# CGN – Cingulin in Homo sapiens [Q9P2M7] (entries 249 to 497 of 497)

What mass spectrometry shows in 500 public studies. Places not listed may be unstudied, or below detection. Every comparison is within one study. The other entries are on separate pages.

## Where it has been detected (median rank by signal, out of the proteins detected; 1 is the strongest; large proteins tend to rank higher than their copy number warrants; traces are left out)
• A375 cells — no. 4000 of 7900 (2 studies, 3400 to 4600)
• RKO cells — no. 3900 of 7300 (3 studies, 1300 to 5200)
• MM.1S cells — no. 3800 of 7000 (3 studies, 3000 to 4700)
• bronchoalveolar lavage fluid — no. 3100 of 4600 (1 study)
• fibroblasts (Homo sapiens with Human betaherpesvirus 5) — no. 3800 of 6900 (1 study)
• Flp-In 293 cells — no. 4000 of 7700 (1 study)
• NT2-D1 cells — no. 3200 of 4800 (1 study)
• KURAMOCHI cells — no. 3400 of 5100 (1 study)
• LNCaP cells — no. 3800 of 6300 (5 studies, 1100 to 4500)
• HAP1 cells — no. 4000 of 7200 (8 studies, middle half 3500 to 4200)
• melanoma — no. 4100 of 7300 (1 study)
• SEM cells — no. 4300 of 8100 (1 study)
• N/TERT-1 keratinocytes — no. 4100 of 6900 (1 study)
• BT-474 cells — no. 3800 of 5800 (4 studies, 1500 to 4600)
• organotypic epidermis — no. 4100 of 6700 (1 study)
• D283 Med cells — no. 4900 of 9600 (1 study)
• MDA-MB-231-LM2 cells — no. 3800 of 5600 (1 study)
• retinal pigment epithelium — no. 4300 of 7100 (1 study)
• BE(2)-C cells — no. 4400 of 7400 (1 study)
• HepG2 cells — no. 4700 of 8200 (5 studies, 1500 to 6400)
• GSC456 glioblastoma stem cells — no. 4300 of 7000 (1 study)
• A2780 cells — no. 4500 of 7300 (3 studies, 3200 to 5100)
• SH-SY5Y cells — no. 4500 of 7500 (5 studies, 540 to 5400)
• SKM-1 cells — no. 4100 of 6000 (1 study)
• U937 cells — no. 4500 of 7300 (1 study)
• breast — no. 4300 of 6600 (2 studies, 3700 to 4900)
• K562 cells — no. 4800 of 8100 (1 study)
• GP2d cells — no. 4300 of 6200 (1 study)
• Panc-1 cells — no. 4600 of 7000 (2 studies, 3600 to 5600)
• OCI-Ly1 cells — no. 5000 of 7900 (1 study)
• GAMG cells — no. 4600 of 6600 (1 study)
• lymphoma cell lines — no. 5500 of 9100 (1 study)
• T-ALL cells — no. 5000 of 7500 (1 study)
• HMC3 cells — no. 5300 of 8200 (1 study)
• SK-MEL-2 cells — no. 5200 of 8000 (1 study)
• head and neck squamous cell carcinoma tumor — no. 5600 of 9200 (1 study)
• SK-N-BE(2) cells — no. 5300 of 7600 (1 study)
• MIA PaCa-2 cells — no. 5700 of 8600 (1 study)

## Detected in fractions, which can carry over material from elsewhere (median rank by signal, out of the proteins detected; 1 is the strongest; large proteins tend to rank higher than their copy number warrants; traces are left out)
• Huh7 cells, nucleus — no. 200 of 4200 (1 study)
• liver, RIPA-insoluble fraction — no. 150 of 1600 (1 study)
• Huh7 cells, cytoplasm — no. 730 of 5700 (1 study)
• liver, low-speed pellet — no. 610 of 3600 (1 study)
• HEK293 cells, exported nanoparticle-condensate complexes — no. 560 of 2500 (1 study)
• PC-3 cells, extracellular vesicles — no. 720 of 3600 (1 study)
• LS1034 cells, culture medium — no. 1100 of 5700 (1 study)
• HEK293 cells, chromatin — no. 980 of 4500 (1 study)
• HEK293 cells, mitochondria — no. 1300 of 5300 (2 studies, 840 to 1700)
• nasal epithelial cells, mucus — no. 1100 of 4000 (1 study)
• HEK293T cells, microsomes — no. 1600 of 5600 (1 study)

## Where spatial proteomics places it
• chromatin (UniProt gives cell junction and tight junction) — CFBE41o- cells
• centrosome (UniProt gives cell junction and tight junction) — HEK293 cells
• mitochondrion (UniProt gives cell junction and tight junction) — Flp-In 293 cells
• plasma membrane — HEK293 cells

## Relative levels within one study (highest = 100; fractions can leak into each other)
• prostate cancer cell lines 100, biliary tract cancer cell lines 91, endometrium cancer cell lines 77, stomach cancer cell lines 61, down to thyroid cancer cells 7
• MCF7 cells 100, HCC70 cells 96, HCC1569 cells 89, HCC1954 cells 81, down to BT-549 cells 42
• T47D cells 100, MCF7 cells 98, BT-20 cells 87, HCC1419 cells 84, down to MDA-MB-157 cells 42
• SUM185PE cells 100, HCC1599 cells 78, HCC1937 cells 42, MDA-MB-468 cells 35, down to HCC2157 cells 20
• hepatocytes 100, Kupffer cells 3
• induced pluripotent stem cells 100, embryoid bodies 47, foreskin fibroblasts 15
• induced pluripotent stem cells 100, HT-29 cells 71, RKO cells 20
• embryoid bodies 100, embryonic stem cells 99, foreskin fibroblasts 42
• embryoid bodies 100, embryonic stem cells 55, foreskin fibroblasts 27
• SEM cells 100, Jurkat cells 94, HPB-ALL cells 91, A3 cells 84, down to COG-LL-402h cells 18
• SU.86.86 cells 100, TT cells 19, KYSE-270 cells 14, COR-L24 cells 13
• induced pluripotent stem cells 100
• HCT116 cells 100, U2OS cells 87, HEK293T cells 68, RPE1 cells 17
• HuH-6 cells 100, Hep3B cells 71, Huh7 cells 69, PLC/PRF/5 cells 63, down to SNU-387 cells 1
• MCF7 cells 100, A431 cells 75, NCI-H2030 cells 53, Jurkat cells 26, down to LPS141 cells 8
• AsPC-1 cells 100, Panc 10.05 cells 71, HPAC cells 29, SW1990 cells 13, down to MIA PaCa-2 cells 1
• MCF7 cells 100, HEK293 cells 40, GAMG cells 22, Jurkat cells 18, down to K562 cells 1
• Huh-6 cells 100, Hep3B cells 71, Huh7 cells 70, PLC/PRF/5 cells 63, down to SNU-387 cells 1
• NIH:OVCAR-3 cells 100, IGROV1 cells 63, CaOV3 cells 59, A2780 cells 47, down to JHOC-5 cells 27
• fractions of neural stem cells: nucleus 100, cytosol 14, whole 12

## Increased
• 22Rv1 prostate cancer cells vs benign RWPE-1 cells, both in MEM, in human 22Rv1 prostate cancer cells vs human RWPE-1 benign prostate epithelial cells: 2.8-fold (n=3)
• gefitinib (48 h) vs untreated, both with control siRNA, in human A431 epidermoid carcinoma cells: 1.3-fold (n=3)
• EBV infection (4 days) vs uninfected, in primary B cells isolated from human peripheral blood and cultured: 2.6-fold (n=3)
• triple-negative breast tumor vs matched adjacent non-tumor tissue, in surgically resected breast tissue from patients with triple-negative breast cancer: 1.7-fold (n=9)
• SARS-CoV infection vs mock, both vehicle-treated, in primary normal human bronchial epithelial cells (NHBE) grown in culture: 1.9-fold (n=6)
• SARS-CoV-2 infection vs mock, both vehicle-treated, in primary normal human bronchial epithelial cells (NHBE) grown in culture: 2.2-fold (n=6)
• differentiated cells vs stem cells, in differentiated epithelial cells of human colon organoids grown in vitro vs stem cells of human colon organoids grown in vitro: 1.9-fold (n=3)
• 3D bioreactor vs 2D plate culture, supermeres, in conditioned medium of human DiFi colorectal cancer cells: 3.3-fold (n=3)
• embryoid body differentiation vs undifferentiated stem cells, in embryoid bodies differentiated from human HS980 embryonic stem cells vs human HS980 embryonic stem cells: 1.8-fold (n=3)
• toxic epidermal necrolysis vs healthy skin, in pan-cytokeratin-positive keratinocytes laser-microdissected from FFPE skin biopsies of people: quantified only in TEN (n=5)
• neoplastic parenchyma vs histologically healthy acinar parenchyma, in microdissected parenchymal regions of pancreas from pancreatic ductal adenocarcinoma patients: 2.4-fold (n=9)
• 5 µM FRB44 vs untreated, in patient-derived GNS166 glioma stem cells cultured as adherent neural stem cell cultures: 1.6-fold (n=4)
• 5 µM FRB56 vs untreated, in patient-derived GNS166 glioma stem cells cultured as adherent neural stem cell cultures: 1.8-fold (n=4)
• V8 protease (24 h) vs vehicle control, in culture medium of human HaCaT keratinocytes: 3.3-fold (n=5)
• BRG1 knockout after 8 months vs early time point, in human HCT116 colorectal cancer cells: 1.9-fold (n=2)
• ATP5F1B knockout vs wild type, in human HEK293 cells: 1.6-fold (n=3)
• cPDS vs untreated, in human HEK293T cells: 1.6-fold (n=5)
• day 12 of hepatogenic differentiation vs day 0 undifferentiated, in human induced pluripotent stem cells undergoing hepatogenic differentiation: 1.9-fold (n=4)
• day 12 of HC3X differentiation vs day 0 undifferentiated, in human induced pluripotent stem cells undergoing hepatogenic differentiation: 2.3-fold (n=4)
• day 20 of HC3X differentiation vs day 0 undifferentiated, in human induced pluripotent stem cells undergoing hepatogenic differentiation: 1.7-fold (n=4)
• induced hepatocytes vs iPSCs, both control, in induced hepatocytes differentiated from human iPSCs in culture vs human induced pluripotent stem cells: 2.6-fold (n=5)
• iPSC 201B7 vs parental dermal fibroblasts, in human induced pluripotent stem cells 201B7 vs human dermal fibroblasts HDF1388 in culture: quantified only in iPSC (n=3)
• day 7 of differentiation vs day 0 iPSCs, in human Ff-I01 iPSCs differentiated into hepatocyte-like cells in 2D culture: 1.8-fold (n=3)
• day 9 of differentiation vs day 0 iPSCs, in human Ff-I01 iPSCs differentiated into hepatocyte-like cells in 2D culture: 2.4-fold (n=3)
• day 11 of differentiation vs day 0 iPSCs, in human Ff-I01 iPSCs differentiated into hepatocyte-like cells in 2D culture: 3.4-fold (n=3)
• day 13 of differentiation vs day 0 iPSCs, in human Ff-I01 iPSCs differentiated into hepatocyte-like cells in 2D culture: 5.8-fold (n=3); this study has 2 more such comparisons
• apical-out suspension culture vs Matrigel culture, both in differentiation medium for 6 days, in human jejunal enteroids derived from adult stem cells: 3.9-fold (n=4)
• severe alcohol-related hepatitis vs alcohol-related cirrhosis, in RIPA-insoluble protein fraction of human liver tissue: 2.1-fold (n=11)
• 10 nM R1881 vs ethanol vehicle, in human LNCaP cells grown in charcoal-stripped serum medium: 1.9-fold (n=3)
• A-83-01 vs no inhibitor, both with TGFb, in human LX2 hepatic stellate cells: 1.6-fold (n=3)
• long-term estrogen-deprived (LTED) vs parental, both serum-starved and unstimulated, in human MCF7 breast cancer cells: 2.1-fold (n=3)
• long-term estrogen-deprived (LTED) cells in their own estrogen-free medium vs parental cells in normal medium, in human MCF7 breast cancer cells: 2-fold (n=3)
• long-term estrogen deprivation vs parental regular medium, in human MCF7 breast cancer cells: 1.7-fold (n=3)
• pomalidomide (24 h) vs DMSO, in human MM.1S multiple myeloma cells: 2-fold (n=2)
• YKL-06-102 (24 h) vs DMSO, in human MM.1S multiple myeloma cells: 1.7-fold (n=2)
• RMC-7977 (168 h) vs DMSO, in human PANC-1 pancreatic cancer cells: 3.2-fold (n=3)
• pancreatic ductal adenocarcinoma vs normal, in formalin-fixed paraffin-embedded pancreas tissue from people: 2.7-fold (n=9)
• CTCF degradation by IAA (48 h) vs untreated, in human SEM B-cell acute lymphoblastic leukemia cells carrying an auxin-inducible degron on CTCF: 1.6-fold (n=3)
• VZV infection (30 h) vs uninfected, in human SK-N-BE2 neuroblastoma cells: quantified only in VZV 30 h (n=4)
• 500 nM decitabine vs untreated, in human SKOV3-IP1 ovarian cancer cells: 1.7-fold (n=3)
• SW620 vs SW480 cells, in human SW620 colorectal adenocarcinoma cells vs human SW480 colorectal adenocarcinoma cells: 1.4-fold (n=3)
• 2% DMSO vs N2B27 medium without DMSO, in human naive pluripotent stem cells differentiated in 2D culture toward trophectoderm: 1.8-fold

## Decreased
• PeS-9 (4 µM, 48 h) vs DMSO vehicle, in human 22Rv1 prostate cancer cells: 1.6-fold (n=3)
• cisplatin vs dimethylformamide vehicle, in human A549 lung carcinoma cells: 1.9-fold (n=5)
• Crohn's disease affected area vs non-affected area, in ascending colon biopsies from pediatric patients: 2.9-fold (n=32)
• day 25 vs day 0 of differentiation, in human cerebral organoids derived from stem cells: 5.4-fold (n=4)
• day 43 vs day 0 of differentiation, in human cerebral organoids derived from stem cells: 7.3-fold (n=4)
• day 70 vs day 0 of differentiation, in human cerebral organoids derived from stem cells: 7.5-fold (n=4)
• day 120 vs day 0 of differentiation, in human cerebral organoids derived from stem cells: 8.3-fold (n=4)
• inflamed Crohn's disease vs non-IBD control, in colon mucosa from surgical resections of humans: 2-fold (n=8)
• colorectal adenocarcinoma vs matched benign colonic mucosa, in colorectal adenocarcinoma tissue of colorectal cancer patients vs colonic mucosa of colorectal cancer patients: 2.9-fold (n=15)
• Torin plus CK2 inhibitor vs Torin alone, in cultured human cells (FamC set): 1.3-fold (n=4)
• Torin plus CK2 inhibitor vs Torin alone, in cultured human cells (FamB set): 1.6-fold (n=4)
• embryoid bodies vs iPSCs, in embryoid bodies differentiated from human hi12 iPSCs vs human hi12 induced pluripotent stem cells: 2.1-fold (n=3)
• Barrett's esophagus vs normal esophagus, in esophageal biopsies from humans: 1.9-fold (n=5)
• gefitinib-resistant HCC827/GR vs parental HCC827, in human HCC827 lung adenocarcinoma cells: 1.8-fold (n=3)
• TGFB1 (10 ng/mL, 48 h) vs untreated, in human HCCLM3 hepatocellular carcinoma cells: 3.5-fold (n=3)
• GTPBP8 knockout vs wild type, in mitochondria isolated from human HEK293 cells: 2.1-fold (n=3)
• Ngn2-induced neurons (18 days) vs hiPSCs, in human hiPSC-derived Ngn2-induced neurons vs human hiPSCs: 5.1-fold (n=2)
• day 4 vs day 0 of neuronal differentiation, in H9 human embryonic stem cells differentiating into induced neurons by NGN2 induction: 1.6-fold (n=2)
• day 6 vs day 0 of neuronal differentiation, in H9 human embryonic stem cells differentiating into induced neurons by NGN2 induction: 2.3-fold (n=2)
• day 8 vs day 0 of neuronal differentiation, in H9 human embryonic stem cells differentiating into induced neurons by NGN2 induction: 2.4-fold (n=2)
• day 10 vs day 0 of neuronal differentiation, in H9 human embryonic stem cells differentiating into induced neurons by NGN2 induction: 2.5-fold (n=2)
• day 12 vs day 0 of neuronal differentiation, in H9 human embryonic stem cells differentiating into induced neurons by NGN2 induction: 2.6-fold (n=2)
• day 14 of neuronal induction vs undifferentiated iPSCs, in human iPSC-derived cells carrying doxycycline-inducible NGN2, cultured feeder-free: quantified only in iPSC (n=3)
• day 60 vs day 5 of maturation, wild type, in human iPSC-derived cardiomyocytes: 23-fold (n=3)
• day 60 vs day 5 of maturation, cTnC D65A mutant, in human iPSC-derived cardiomyocytes: 8.3-fold (n=3)
• iPSC-derived endothelial cells (day 21) vs undifferentiated iPSCs, in human iPSC-derived endothelial cells vs human induced pluripotent stem cells: quantified only in iPSC (n=3)
• passage 0 vs day 17 of differentiation, in human induced pluripotent stem cells differentiated into keratinocytes in culture: 2.9-fold (n=5)
• day 3 of neuronal differentiation vs undifferentiated iPSCs, in human KOLF2.1J iPSCs differentiated into neurons in culture: 4.7-fold (n=5)
• day 7 of neuronal differentiation vs undifferentiated iPSCs, in human KOLF2.1J iPSCs differentiated into neurons in culture: 9-fold (n=5)
• day 10 of neuronal differentiation vs undifferentiated iPSCs, in human KOLF2.1J iPSCs differentiated into neurons in culture: 6.4-fold (n=5)
• day 14 of neuronal differentiation vs undifferentiated iPSCs, in human KOLF2.1J iPSCs differentiated into neurons in culture: 6.3-fold (n=5); this study has 2 more such comparisons
• day 1 vs day 0 of doxycycline-induced NGN3 differentiation, in human NGN3-inducible iPSC-derived neurons (NGN3m line) differentiated in culture: 2.3-fold (n=3)
• day 3 vs day 0 of doxycycline-induced NGN3 differentiation, in human NGN3-inducible iPSC-derived neurons (NGN3m line) differentiated in culture: 21-fold (n=3)
• day 5 vs day 0 of doxycycline-induced NGN3 differentiation, in human NGN3-inducible iPSC-derived neurons (NGN3m line) differentiated in culture: quantified only in Day 0 (n=3)
• day 5 vs day 3 of doxycycline-induced NGN3 differentiation, in human NGN3-inducible iPSC-derived neurons (NGN3m line) differentiated in culture: quantified only in Day 3 (n=3)
• activation for 18 h vs unstimulated, in human Jurkat T cells: 1.5-fold (n=3)
• chronic BRAF-inhibitor resistant vs parental, both DMSO-treated, in human K029A melanoma cells: 1.4-fold (n=3)
• pitavastatin (24 h) vs DMSO, in LacZ-expressing cells, in chronically BRAF-inhibitor adapted human K029A melanoma cells: 1.3-fold (n=3)
• day 34 vs day 22 of differentiation, in kidney organoids differentiated from human induced pluripotent stem cells: 3.9-fold (n=3)
• hepatocellular carcinoma tumor vs matched adjacent non-tumor tissue, in liver tissue of hepatocellular carcinoma patients: 3-fold (n=8)
• lymphocyte-rich hepatocellular carcinoma vs adjacent normal tissue, in formalin-fixed paraffin-embedded liver tissue from patients with hepatocellular carcinoma: 1.5-fold (n=13)
• idiopathic pulmonary fibrosis vs control, in lung tissue biopsies from adult patients: 2.8-fold (n=11)
• lung tumor vs normal tumor-adjacent tissue, in lung tissue of non-small cell lung cancer patients: 2.3-fold (n=25)
• fibrotic honeycomb airways vs non-fibrotic control airways, in airway cells laser-microdissected from human lung tissue sections: 2.8-fold (n=6)
• squamous cell carcinoma vs adenocarcinoma, in early-stage non-small cell lung cancer tumours: 1.8-fold (n=32)
• large cell neuroendocrine carcinoma vs adenocarcinoma, in early-stage non-small cell lung cancer tumours: 1.7-fold (n=10)
• TGF-β1 vs untreated, in human LX-2 hepatic stellate cell line lysates: quantified only in Control (n=6)
• STARD7 shRNA knockdown vs control shRNA, in human MCF7 breast cancer cells: 1.7-fold (n=3)
• dexamethasone plus spironolactone 10 µM vs solvent control, in human MM1.S multiple myeloma cells: 1.8-fold (n=4)
• differentiation time point 10 vs time point 1, in human iPSC-derived patterned motor neurons: 3.1-fold (n=2)
• IFN-γ (48 h) vs no IFN-γ, both with negative control siRNA, in human NCI-H1944 lung adenocarcinoma cells: 1.4-fold (n=3)
• IFN-γ (48 h) vs no IFN-γ, both with PTP4A1 siRNA, in human NCI-H1944 lung adenocarcinoma cells: 1.5-fold (n=3)
• day 21 neural stem cells vs day 0 iPSCs, in 3D neural stem cell spheroids derived from human SBAD2 iPSCs by neural induction vs human SBAD2 induced pluripotent stem cells: quantified only in hiPSC D0 (n=5)
• DOT1L inhibitor plus EZH2 inhibitor vs DMSO, in human OCI-Ly18 diffuse large B cell lymphoma cells: 2.3-fold (n=4)
• signet ring carcinoma cells vs non-cancerous epithelial cells, in laser-microdissected cells from formalin-fixed prostate tissue of a patient with signet ring cell carcinoma: 1.8-fold (n=3)
• day 8 vs day 0 of neuronal induction, 2D culture, in human ReNcell neural stem cells differentiated into neurons: 1.6-fold (n=2)
• day 18 vs day 0 of neuronal induction, 2D culture, in human ReNcell neural stem cells differentiated into neurons: 1.5-fold (n=2)
• day 3 vs day 0 of neuronal induction, 3D culture, in human ReNcell neural stem cells differentiated into neurons: 1.4-fold (n=2)
• day 8 vs day 0 of neuronal induction, 3D culture, in human ReNcell neural stem cells differentiated into neurons: 1.9-fold (n=2)
• day 18 vs day 0 of neuronal induction, 3D culture, in human ReNcell neural stem cells differentiated into neurons: 1.9-fold (n=2)
• KSFM vs MEM culture medium in RWPE-1 cells, in human RWPE-1 benign prostate epithelial cells: 2-fold (n=3)
• 4 days vs 0 min of differentiation, in human pluripotent stem cells differentiating into cerebral organoids: 1.3-fold (n=4)
• 8 days vs 0 min of differentiation, in human pluripotent stem cells differentiating into cerebral organoids: 1.4-fold (n=4)

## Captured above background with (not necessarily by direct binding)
• 6psHA pull-down vs biotin alone, in pull-downs with NeutrAvidin beads from lysates of human bone marrow stromal cells: quantified only in 6psHA (n=5)
• ppsHA pull-down vs biotin alone, in pull-downs with NeutrAvidin beads from lysates of human bone marrow stromal cells: quantified only in ppsHA (n=5)
• IQGAP3 promoter region 1 DNA pull-down vs control pull-down, in biotinylated DNA pull-downs from nuclear extracts of human glioblastoma stem cells: 7.9-fold (n=2)
• IQGAP3 promoter region 2 DNA pull-down vs control pull-down, in biotinylated DNA pull-downs from nuclear extracts of human glioblastoma stem cells: 7.1-fold (n=2)
• BioID2-RPA3 pull-down vs parental cells without bait, untreated, in streptavidin pull-downs of biotinylated proteins from human HEK293 Flp-In T-REx cells: quantified only in RPA3 untreated (n=3)
• BioID2-MAP4K4 (N-terminal fusion) pull-down vs BioID2 alone, in streptavidin pull-downs of biotinylated proteins from human HEK-293T cells expressing BioID2: quantified only in N-term MAP4K4 (n=3)
• wild-type ZFP36L1-APEX2 pull-down vs GFP-APEX2 control, in streptavidin pull-downs of APEX2-labelled proteins from human HEK293T cells expressing APEX2 fusion constructs: 7.6-fold (n=3)
• ZFP36L1 zinc-finger mutant-APEX2 pull-down vs GFP-APEX2 control, in streptavidin pull-downs of APEX2-labelled proteins from human HEK293T cells expressing APEX2 fusion constructs: 2.7-fold (n=3)
• RPL19-9xFLAG pull-down vs parental HEK293T pull-down, in anti-FLAG pull-downs from human HEK293T cells: 2.5-fold (n=4)
• BirA-alpha-catenin pull-down vs BirA empty vector, in streptavidin pull-downs from human HLF hepatocellular carcinoma cells expressing doxycycline-induced BirA-tagged proteins: quantified only in BirA-CTNNA1 (n=3)
• His-VHHp62 pull-down vs beads without VHHp62, in anti-His magnetic bead pull-downs from lysates of human Huh7 cells: 2.5-fold (n=3)
• UltraID-MALT1 wild type vs UltraID-P2A-MALT1 control, in streptavidin pull-downs of biotin-labelled proteins from MALT1-knockout Jurkat cells reconstituted with UltraID constructs: quantified only in UltraID-MALT1 wt (n=3)
• BirA-TAZ pull-down vs BirA empty, in streptavidin BioID pull-downs from human LX-2 hepatic stellate cells: quantified only in BirA-TAZ (n=3)
• MFN2 pull-down vs IgG control pull-down, in wild-type cells, in anti-MFN2 immunoprecipitations from human MShef11 embryonic stem cells vs anti-IgG control immunoprecipitations from human MShef11 embryonic stem cells: 2.7-fold (n=3)
• TurboID-Δ133p53α pull-down vs TurboID alone, in streptavidin pull-downs from human U2OS Flp-In T-REx cells expressing TurboID fusions, induced with tetracycline for 24 h: 2.6-fold (n=3)

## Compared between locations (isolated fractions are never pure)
• late vs early endosomes, infected without amphotericin B, in Homo sapiens A549 cells: 2.4-fold lower (n=3)
• supermeres vs extracellular vesicle pellet, 2D culture, in conditioned medium of human DiFi colorectal cancer cells: quantified only in Supermere 2D (n=3)
• supermeres vs extracellular vesicle pellet, 3D culture, in conditioned medium of human DiFi colorectal cancer cells: 20-fold higher (n=3)
• epithelium overlying fibroblastic foci vs IPF alveoli, in laser-capture microdissected formalin-fixed lung tissue from humans: 4.8-fold higher (n=11)
• fibroblastic foci vs IPF alveoli, in laser-capture microdissected formalin-fixed lung tissue from humans: 170-fold higher (n=12)
• fibroblasts vs iPSCs, in Homo sapiens: 6.5-fold lower (n=3)
• foreskin fibroblasts vs H9 embryonic stem cells, in Homo sapiens: 2.4-fold lower (n=3)
• foreskin fibroblasts vs HS980 embryonic stem cells, in Homo sapiens: 2.1-fold lower (n=3)
• HCT116 vs HCT15 cells, both with BSA vehicle, in Homo sapiens: 1.7-fold lower (n=6)
• HT-29 cells vs iPSCs, in Homo sapiens: 1.4-fold lower (n=3)
• HUVECs vs iPSCs, in Homo sapiens: quantified only in iPSC (n=3)
• KURAMOCHI vs NIHOVCAR3 cells, in Homo sapiens: 2.3-fold lower (n=6)
• nucleus vs whole cell input, in human neural stem cells: 6.2-fold higher (n=4)
• nucleus vs cytosol, in human neural stem cells: 7.1-fold higher (n=4)
• islets vs exocrine tissue, non-pregnant, in Homo sapiens: 2.2-fold lower (n=6)
• stroma vs tumor epithelium, in Homo sapiens: 2.4-fold higher (n=15)
• RKO cells vs iPSCs, in Homo sapiens: 5.1-fold lower (n=3)

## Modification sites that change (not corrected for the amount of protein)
• S137 phosphorylation (Q9P2M7): CT45 siRNA vs control siRNA, carboplatin, in human 59M ovarian cancer cells: 2.3-fold higher (n=4)
• S137 phosphorylation (Q9P2M7): MRTX1257 (24 h) vs DMSO, in human NCI-H358 lung cancer cells: 1.4-fold higher (n=4)
• S140 phosphorylation (Q9P2M7): lapatinib (24 h) vs DMSO, in human OE19 oesophageal adenocarcinoma cells: 1.7-fold higher (n=3)
• S140 phosphorylation (Q9P2M7): cisplatin for 24 h vs untreated, V5 control cells, in human OVCAR5 ovarian cancer cells: 1.6-fold higher (n=4)
• S140 phosphorylation (Q9P2M7): cisplatin for 24 h vs untreated, V5-CT45 cells, in human OVCAR5 ovarian cancer cells: 1.9-fold higher (n=4)
• S155 phosphorylation (Q9P2M7): 30 min anti-IgM stimulation vs unstimulated, both with DMSO solvent, in human BL-2 Burkitt lymphoma cells: 1.3-fold lower (n=2)
• S155 phosphorylation (Q9P2M7): MRTX1257 (24 h) vs DMSO, in human NCI-H358 lung cancer cells: 1.5-fold higher (n=4)
• S155 phosphorylation (Q9P2M7): 10% serum (10 min) vs untreated, in human ML-1 cells: 2.4-fold lower (n=4)
• S155 phosphorylation (Q9P2M7): cisplatin for 24 h vs untreated, V5 control cells, in human OVCAR5 ovarian cancer cells: 2-fold lower (n=4)
• S155 phosphorylation (Q9P2M7): cisplatin for 24 h vs untreated, V5-CT45 cells, in human OVCAR5 ovarian cancer cells: 2.1-fold lower (n=4)
• S155 phosphorylation (Q9P2M7): 4 days vs 0 min of differentiation, in human pluripotent stem cells differentiating into cerebral organoids: 1.7-fold lower (n=4)
• S155 phosphorylation (Q9P2M7): 8 days vs 0 min of differentiation, in human pluripotent stem cells differentiating into cerebral organoids: 2-fold lower (n=4)
• S155 phosphorylation (Q9P2M7): MRTX1257 (24 h) vs DMSO, in human SW837 colorectal cancer cells: 1.5-fold higher (n=4)
• S165 phosphorylation (Q9P2M7): cisplatin for 24 h vs untreated, V5-CT45 cells, in human OVCAR5 ovarian cancer cells: 2.2-fold lower (n=4)
• S165 phosphorylation (Q9P2M7): MRTX1257 (72 h) vs DMSO, in human SW837 colorectal cancer cells: 1.3-fold higher (n=4)
• S214 phosphorylation (Q9P2M7): lapatinib (24 h) vs DMSO, in human OE19 oesophageal adenocarcinoma cells: 1.5-fold higher (n=3)
• S258 phosphorylation (Q9P2M7): activation for 6 h vs unstimulated, in human Jurkat T cells: 1.6-fold higher (n=3)
• S258 phosphorylation (Q9P2M7): cisplatin for 24 h vs untreated, V5-CT45 cells, in human OVCAR5 ovarian cancer cells: 1.5-fold lower (n=4)
• S258 phosphorylation (Q9P2M7): 4 days vs 0 min of differentiation, in human pluripotent stem cells differentiating into cerebral organoids: 1.5-fold lower (n=4)
• S258 phosphorylation (Q9P2M7): 8 days vs 0 min of differentiation, in human pluripotent stem cells differentiating into cerebral organoids: 1.6-fold lower (n=4)
• S261 phosphorylation (Q9P2M7): 10% serum (10 min) vs untreated, in human ML-1 cells: 2.5-fold lower (n=4)
• S276 phosphorylation (Q9P2M7): 10% serum (10 min) vs untreated, in human BT-474 cells: 3.1-fold lower (n=4)
• S276 phosphorylation (Q9P2M7): 10% serum (10 min) vs untreated, in human DLD-1 cells: 2.8-fold lower (n=4)
• S276 phosphorylation (Q9P2M7): 10% serum (10 min) vs untreated, in human HaCaT cells: 1.7-fold lower (n=4)
• S276 phosphorylation (Q9P2M7): vvDD-IL2 vaccinia virus infection vs mock, in human PANC-1 pancreatic carcinoma cells: 1.6-fold lower (n=4)
• S294 phosphorylation (Q9P2M7): 1 day vs 0 min of differentiation, in human pluripotent stem cells differentiating into cerebral organoids: 1.4-fold lower (n=4)
• S294 phosphorylation (Q9P2M7): 4 days vs 0 min of differentiation, in human pluripotent stem cells differentiating into cerebral organoids: 2.2-fold lower (n=4)
• S294 phosphorylation (Q9P2M7): 8 days vs 0 min of differentiation, in human pluripotent stem cells differentiating into cerebral organoids: 2.7-fold lower (n=4)
• S338 phosphorylation (Q9P2M7): 10% serum (10 min) vs untreated, in human HaCaT cells: 2.3-fold higher (n=4)
• S338 phosphorylation (Q9P2M7): glucagon vs vehicle, in human hepatocellular carcinoma cells, phosphopeptide-enriched: 9.5-fold higher (n=4)
• S338 phosphorylation (Q9P2M7): lapatinib (24 h) vs DMSO, in human OE19 oesophageal adenocarcinoma cells: 1.8-fold higher (n=3)
• S338 phosphorylation (Q9P2M7): cisplatin for 24 h vs untreated, V5 control cells, in human OVCAR5 ovarian cancer cells: quantified only in V5 untreated (n=4)
• S338 phosphorylation (Q9P2M7): cisplatin for 24 h vs untreated, V5-CT45 cells, in human OVCAR5 ovarian cancer cells: quantified only in CT45 untreated (n=4)
• S338 phosphorylation (Q9P2M7): MRTX1257 (24 h) vs DMSO, in human SW837 colorectal cancer cells: 1.6-fold higher (n=4)
• S338 phosphorylation (Q9P2M7): MRTX1257 (72 h) vs DMSO, in human SW837 colorectal cancer cells: 1.9-fold higher (n=4)
• T34 phosphorylation (Q9P2M7): Prostetin (250 nM, 1 h) vs DMSO, both stimulated with bFGF, in human D425 medulloblastoma cells: 1.9-fold lower (n=3)
• T34 phosphorylation (Q9P2M7): 10% serum (10 min) vs untreated, in human HaCaT cells: 4.6-fold higher (n=4)
• T34 phosphorylation (Q9P2M7): 10% serum (10 min) vs untreated, in human ML-1 cells: 2.3-fold lower (n=4)
• T34 phosphorylation (Q9P2M7): 4 days vs 0 min of differentiation, in human pluripotent stem cells differentiating into cerebral organoids: 1.9-fold lower (n=4)